TGGT1_283540 – Uncharacterized protein, Toxoplasma gondii

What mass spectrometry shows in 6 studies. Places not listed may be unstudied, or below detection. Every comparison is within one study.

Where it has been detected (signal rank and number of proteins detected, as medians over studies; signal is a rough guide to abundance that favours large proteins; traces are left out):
  cultured cells; #510 of 2600 (1 study)
  tachyzoites; #690 of 4400 (3 studies, 670 to 1100)

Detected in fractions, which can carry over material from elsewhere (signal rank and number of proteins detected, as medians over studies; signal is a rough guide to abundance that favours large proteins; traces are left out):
  tachyzoites, secreted proteins; #94 of 610 (1 study)

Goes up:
  1% oxygen vs 21% oxygen, in parasites with RNA-binding-deficient TgPRO mutant — Toxoplasma gondii tachyzoites (RH dKU80 background) complemented with TgPRO, grown in human fibroblasts and isolated — 1.7× (n=3)